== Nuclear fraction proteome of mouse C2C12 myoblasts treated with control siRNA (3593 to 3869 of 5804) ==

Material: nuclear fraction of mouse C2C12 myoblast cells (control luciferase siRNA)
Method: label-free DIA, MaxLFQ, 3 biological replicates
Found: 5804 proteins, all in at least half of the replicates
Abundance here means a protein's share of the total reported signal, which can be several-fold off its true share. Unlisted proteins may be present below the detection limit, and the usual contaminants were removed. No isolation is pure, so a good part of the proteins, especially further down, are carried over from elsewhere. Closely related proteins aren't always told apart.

Marchf5: 21 ppm, annotated in: mitochondrion and endoplasmic reticulum; Pcyox1l: 21 ppm, annotated in: secreted; Myo9b: 21 ppm, annotated in: cytoplasm and cell cortex; Zhx1: 21 ppm, annotated in: nucleus; Fam120c: 21 ppm; Kctd10: 21 ppm, annotated in: nucleus; Prkg2: 21 ppm, annotated in: apical cell membrane and cell membrane; Atp6v1f: 21 ppm, annotated in: cytoplasmic vesicle and secretory vesicle; Atad2b: 21 ppm; Stim2: 21 ppm, annotated in: endoplasmic reticulum; Zfp759: 21 ppm; Dhcr24: 21 ppm, annotated in: endoplasmic reticulum and Golgi; Lypla2: 21 ppm, annotated in: cytoplasm.
Tmem245: 21 ppm, annotated in: membrane; Plau: 21 ppm, annotated in: secreted; Ube2j2: 21 ppm, annotated in: endoplasmic reticulum; Col5a2: 21 ppm, annotated in: secreted and extracellular space; Aff1: 21 ppm, annotated in: nucleus; Itga3: 21 ppm, annotated in: cell membrane and cell projection; Nr2c2: 21 ppm, annotated in: nucleus; Rnf213: 21 ppm, annotated in: cytoplasm and cytosol; Ptpn23: 21 ppm, annotated in: nucleus and cytoplasm; Ugcg: 21 ppm, annotated in: Golgi; Nab2: 21 ppm, annotated in: nucleus; Golga1: 21 ppm, annotated in: Golgi and cytoplasmic vesicle; Clspn: 21 ppm, annotated in: nucleus.
Lsm14a: 21 ppm, annotated in: cytoplasm and p-body; Fiz1: 21 ppm, annotated in: cytoplasm and nucleus; Clk1: 21 ppm, annotated in: nucleus; Snx6: 21 ppm, annotated in: early endosome membrane and cytoplasmic vesicle; Znf280d: 21 ppm, annotated in: nucleus; Gpaa1: 21 ppm, annotated in: endoplasmic reticulum; Inpp5a: 21 ppm, annotated in: cell membrane and cell projection; Slc25a40: 21 ppm, annotated in: mitochondrion; Nsmce4a: 21 ppm; Prkra: 21 ppm, annotated in: cytoplasm and perinuclear region; Enpp3: 21 ppm, annotated in: cell membrane and apical cell membrane; Ptpmt1: 21 ppm, annotated in: mitochondrion; Tns3: 21 ppm, annotated in: cell junction and focal adhesion.
Snx17: 21 ppm, annotated in: cytoplasm and early endosome; Clk3: 21 ppm, annotated in: nucleus and cytoplasm; Lrrc57: 21 ppm, annotated in: membrane; Itgb5: 21 ppm, annotated in: cell membrane; Rest: 21 ppm, annotated in: nucleus and cytoplasm; Ppp2r5b: 21 ppm, annotated in: cytoplasm; P4ha2: 21 ppm, annotated in: endoplasmic reticulum; Gemin2: 21 ppm, annotated in: nucleus and gem; Scrn1: 21 ppm, annotated in: cytoplasm; Apobec3: 21 ppm, annotated in: cytoplasm; Map2k1: 21 ppm, annotated in: cytoplasm and cytoskeleton; Surf2: 20 ppm; Smarcad1: 20 ppm, annotated in: nucleus and chromosome.
Gyg1: 20 ppm, annotated in: cytoplasm and nucleus; Opa1: 20 ppm, annotated in: mitochondrion; Dcp2: 20 ppm, annotated in: cytoplasm and p-body; Adgre5: 20 ppm, annotated in: cell membrane and secreted; Zfp236: 20 ppm; Ptp4a1: 20 ppm, annotated in: cell membrane and early endosome; Idh3g: 20 ppm, annotated in: mitochondrion; Antxr2: 20 ppm, annotated in: membrane; Gamt: 20 ppm, annotated in: cell projection and microvillus; Adk: 20 ppm, annotated in: nucleus and cytoplasm; Bles03: 20 ppm, seen in 2 of 3; Apmap: 20 ppm, annotated in: membrane; Zmym5: 20 ppm, annotated in: nucleus.
Samd4a: 20 ppm, annotated in: cytoplasm and cell projection; Pigk: 20 ppm, annotated in: endoplasmic reticulum; Commd5: 20 ppm, seen in 2 of 3, annotated in: nucleus and cytoplasm; Ofd1: 20 ppm, annotated in: cytoplasm and cytoskeleton; Adsl: 20 ppm; Dut: 20 ppm, annotated in: nucleus; Fbxl4: 20 ppm, annotated in: cytoplasm and nucleus; Ube2d1: 20 ppm, annotated in: cytoplasm; Tubgcp2: 20 ppm, annotated in: cytoplasm and cytoskeleton; Pak1: 20 ppm, annotated in: cytoplasm and cell junction; Pknox1: 20 ppm, seen in 2 of 3, annotated in: nucleus; Hax1: 20 ppm, annotated in: mitochondrion and endoplasmic reticulum; Fbxo6: 20 ppm, annotated in: cytoplasm.
Ccdc71l: 20 ppm; Pitx2: 20 ppm, annotated in: nucleus and cytoplasm; Amotl1: 20 ppm, annotated in: cell junction and tight junction; Csgalnact2: 20 ppm, annotated in: Golgi; Slc27a4: 20 ppm, annotated in: endoplasmic reticulum; Sord: 20 ppm, annotated in: mitochondrion and cell projection; Cyp20a1: 20 ppm, annotated in: membrane; Tmem33: 20 ppm, annotated in: endoplasmic reticulum and melanosome; Mapre1: 20 ppm, annotated in: cytoplasm and cytoskeleton; Ppp1r13l: 20 ppm, annotated in: cytoplasm and nucleus; Ino80d: 20 ppm, annotated in: nucleus; Golga4: 20 ppm, seen in 2 of 3, annotated in: cytoplasm and Golgi; Gsta4: 20 ppm, annotated in: cytoplasm.
Lzts2: 20 ppm, annotated in: cytoplasm and cytoskeleton; Pals1: 20 ppm, annotated in: Golgi and cell membrane; Rasa1: 20 ppm; Gmeb2: 20 ppm, annotated in: nucleus and cytoplasm; Ndufaf1: 20 ppm, annotated in: mitochondrion; Chchd6: 20 ppm, annotated in: mitochondrion; Hdhd5: 20 ppm, seen in 2 of 3; Vps33a: 20 ppm, annotated in: cytoplasmic vesicle and late endosome membrane; Gart: 20 ppm; Sh3pxd2b: 20 ppm, annotated in: cytoplasm and cell projection; Pnp: 20 ppm, annotated in: cytoplasm; Popdc1: 20 ppm, annotated in: lateral cell membrane and cell junction; Tspyl1: 20 ppm, annotated in: nucleus and nucleolus.
Eea1: 20 ppm, annotated in: cytoplasm and early endosome membrane; Rtl8b: 20 ppm; Coro7: 20 ppm, annotated in: Golgi and cytoplasmic vesicle; Bok: 20 ppm, annotated in: mitochondrion and endoplasmic reticulum; Acap2: 20 ppm, annotated in: endosome membrane and cell membrane; Timm17a: 20 ppm, annotated in: mitochondrion; Cab39l: 20 ppm; Ttn: 20 ppm, annotated in: cytoplasm and nucleus; Dbt: 20 ppm, annotated in: mitochondrion; Ambra1: 20 ppm, annotated in: endoplasmic reticulum and cytoplasm; Enoph1: 20 ppm, annotated in: cytoplasm and nucleus; Asf1a: 20 ppm, annotated in: nucleus and chromosome; Tonsl: 20 ppm, annotated in: nucleus and chromosome.
Cstpp1: 20 ppm, annotated in: cytoplasm and cytoskeleton; Vps35l: 20 ppm, annotated in: membrane and endosome; Dnajc7: 20 ppm, annotated in: cytoplasm and nucleus; Srd5a3: 20 ppm, annotated in: endoplasmic reticulum; Qsox2: 20 ppm, annotated in: membrane; Paip1: 20 ppm, annotated in: cytoplasm; Prpsap1: 20 ppm; Slc1a5: 20 ppm, annotated in: cell membrane and melanosome; Stx18: 20 ppm, annotated in: endoplasmic reticulum and Golgi; Commd2: 20 ppm, annotated in: cytoplasm; Lef1: 20 ppm, annotated in: nucleus; Sacs: 20 ppm, annotated in: cytoplasm; Fndc3a: 20 ppm, annotated in: Golgi.
Slx4ip: 20 ppm; Pola2: 20 ppm, annotated in: nucleus; Pcbp3: 20 ppm, annotated in: cytoplasm; Arfip1: 20 ppm, annotated in: Golgi; Ilkap: 20 ppm, annotated in: cytoplasm; Trim16: 20 ppm, seen in 2 of 3, annotated in: cytoplasm; Cdk10: 20 ppm, annotated in: cytoplasm and cytoskeleton; Gtf2h1: 19 ppm, annotated in: nucleus; Ehbp1l1: 19 ppm, annotated in: endosome and recycling endosome; Rgs19: 19 ppm, annotated in: membrane; Abcb10: 19 ppm, annotated in: mitochondrion; Efl1: 19 ppm; Plpp2: 19 ppm, annotated in: membrane and cell membrane.
Arfgap2: 19 ppm, annotated in: cytoplasm and Golgi; Nkapd1: 19 ppm; Rspry1: 19 ppm, annotated in: secreted; Ep300: 19 ppm, annotated in: cytoplasm and nucleus; Fkrp: 19 ppm, annotated in: Golgi and secreted; Xpot: 19 ppm, annotated in: nucleus and cytoplasm; RtcA: 19 ppm, annotated in: nucleus and nucleoplasm; Sec24b: 19 ppm; Suclg1: 19 ppm, annotated in: mitochondrion; Slc9a9: 19 ppm, annotated in: late endosome membrane and cell membrane; Stx4: 19 ppm, annotated in: cell membrane and cell projection; Rbmx2: 19 ppm, annotated in: nucleus; Fam83h: 19 ppm, annotated in: cytoplasm and cytoskeleton.
Diaph3: 19 ppm, annotated in: cytoplasm and nucleus; Acsl3: 19 ppm, annotated in: mitochondrion and peroxisome; Sfxn2: 19 ppm, annotated in: mitochondrion; Bag3: 19 ppm, annotated in: nucleus and cytoplasm; Nid2: 19 ppm, annotated in: secreted and extracellular space; Bcar1: 19 ppm, annotated in: cell junction and focal adhesion; Npc1: 19 ppm, annotated in: late endosome membrane and lysosome; Meis3: 19 ppm, annotated in: nucleus; Clip2: 19 ppm, annotated in: cytoplasm and cytoskeleton; Iqgap3: 19 ppm; Gtf2h3: 19 ppm, annotated in: nucleus; Tanc1: 19 ppm, annotated in: postsynaptic density; Rnf126: 19 ppm, annotated in: cytoplasm and nucleus.
Itgb3: 19 ppm, annotated in: cell membrane and cell projection; Unc119b: 19 ppm, annotated in: cell projection and cilium; Colec12: 19 ppm, annotated in: membrane; Smap1: 19 ppm, annotated in: cell membrane; Glb1: 19 ppm, annotated in: lysosome; Them6: 19 ppm, annotated in: secreted; Erc1: 19 ppm, annotated in: cytoplasm and cytoskeleton; Slc20a2: 19 ppm, annotated in: cell membrane and apical cell membrane; Nr2c1: 19 ppm, annotated in: nucleus and pml body; Angel2: 19 ppm; Zfp747: 19 ppm; Plekha5: 19 ppm; Ttc33: 19 ppm.
Ap3s1: 19 ppm, annotated in: Golgi and cytoplasmic vesicle membrane; Nucb2: 19 ppm, annotated in: cytoplasm and perikaryon; Gabpa: 19 ppm, annotated in: nucleus; Fads1: 19 ppm, annotated in: endoplasmic reticulum and mitochondrion; Skil: 19 ppm; Galnt4: 19 ppm, annotated in: Golgi; Klhl26: 19 ppm; Pdzrn3: 19 ppm, annotated in: synapse and cytoplasm; Stmn2: 19 ppm, seen in 2 of 3, annotated in: cytoplasm and perinuclear region; Mrps17: 19 ppm, annotated in: mitochondrion; Pcnt: 19 ppm, annotated in: cytoplasm and cytoskeleton; Mrpl12: 19 ppm, annotated in: mitochondrion; Tec: 19 ppm, seen in 2 of 3, annotated in: cytoplasm and cell membrane.
Taf1a: 19 ppm, annotated in: nucleus and nucleolus; Crlf1: 19 ppm, annotated in: secreted; Rabep1: 19 ppm, annotated in: cytoplasm and early endosome; Eif1: 19 ppm, annotated in: cytoplasm; Prps1: 19 ppm; Dhx40: 19 ppm; Nhsl3: 19 ppm; Mecr: 19 ppm, annotated in: mitochondrion; Unc5b: 19 ppm, annotated in: cell membrane and membrane raft; Tmem120a: 19 ppm, annotated in: cell membrane and nucleus; Urod: 19 ppm, annotated in: cytoplasm and cytosol; Os9: 19 ppm, annotated in: endoplasmic reticulum; Gclc: 19 ppm.
Wtap: 19 ppm, annotated in: nucleus and nucleoplasm; Stau2: 19 ppm, annotated in: cytoplasm and nucleus; Tapbp: 19 ppm, annotated in: endoplasmic reticulum; Tmem70: 19 ppm, annotated in: mitochondrion; Zfp825: 19 ppm; Iap: 19 ppm; Pold2: 19 ppm, annotated in: nucleus; Arap1: 19 ppm, seen in 2 of 3, annotated in: cytoplasm and Golgi; Ebf3: 19 ppm, annotated in: nucleus; Pbxip1: 19 ppm, annotated in: cytoplasm and cytoskeleton; Gpatch4: 19 ppm; Ptk7: 19 ppm, annotated in: membrane and cell junction; Tmem143: 19 ppm, annotated in: membrane.
Gpalpp1: 19 ppm; Pfas: 19 ppm, annotated in: cytoplasm; Nub1: 19 ppm, annotated in: nucleus; Tep1: 19 ppm, annotated in: nucleus and chromosome; E2f6: 19 ppm, annotated in: nucleus; Aldh9a1: 19 ppm, annotated in: cytoplasm and cytosol; Ttc13: 19 ppm; Ptrh2: 19 ppm, annotated in: mitochondrion; Bnc2: 19 ppm, annotated in: nucleus; Galnt10: 19 ppm, annotated in: Golgi; Rsf1: 19 ppm; Ap1s1: 19 ppm, annotated in: Golgi and cytoplasmic vesicle membrane; Rps29: 19 ppm, annotated in: cytoplasm and cytosol.
Tnc: 19 ppm, annotated in: secreted and extracellular space; Phip: 19 ppm, annotated in: nucleus; Ppp2r2a: 18 ppm; Tead4: 18 ppm, annotated in: nucleus; Lss: 18 ppm, annotated in: endoplasmic reticulum; N4bp2l2: 18 ppm; Polb: 18 ppm, annotated in: nucleus and cytoplasm; Fzr1: 18 ppm; Ppp2r5a: 18 ppm, annotated in: cytoplasm and nucleus; Dnm1: 18 ppm, seen in 2 of 3, annotated in: cell membrane and membrane; Col1a2: 18 ppm, annotated in: secreted and extracellular space; Pcyox1: 18 ppm, annotated in: lysosome; Zbtb40: 18 ppm.
Ndfip1: 18 ppm, annotated in: endosome membrane and Golgi; Apip: 18 ppm, annotated in: cytoplasm; Rfx2: 18 ppm, annotated in: nucleus and cytoplasm; Wnk1: 18 ppm, annotated in: cytoplasm and nucleus; Slc30a6: 18 ppm, annotated in: Golgi; Pard3: 18 ppm, annotated in: cytoplasm and endomembrane system; Uxt: 18 ppm, annotated in: cytoplasm and nucleus; Hexa: 18 ppm, annotated in: lysosome; Gsk3a: 18 ppm; Tbcd: 18 ppm, annotated in: cell junction and tight junction; Stxbp3: 18 ppm, annotated in: cytoplasm and cytosol; Reep3: 18 ppm, annotated in: endoplasmic reticulum; Prcc: 18 ppm.
Echdc1: 18 ppm, seen in 2 of 3, annotated in: cytoplasm and cytosol; Map9: 18 ppm, annotated in: cytoplasm and cytoskeleton; Phldb1: 18 ppm; Timm44: 18 ppm, annotated in: mitochondrion; Thop1: 18 ppm, annotated in: cytoplasm; Mtbp: 18 ppm; Sec11c: 18 ppm, annotated in: endoplasmic reticulum; Ndufa7: 18 ppm, annotated in: mitochondrion; Setd1b: 18 ppm, annotated in: nucleus and chromosome; Wbp4: 18 ppm, annotated in: nucleus; Acaca: 18 ppm, annotated in: cytoplasm and cytosol; Gsk3b: 18 ppm, annotated in: cytoplasm and nucleus; Phf14: 18 ppm, annotated in: nucleus and chromosome.
Sae1: 18 ppm, annotated in: nucleus; Cab39: 18 ppm, annotated in: cytoplasm; Supt4h1a/Supt4h1b: 18 ppm, annotated in: nucleus; Pcdhgc3: 18 ppm.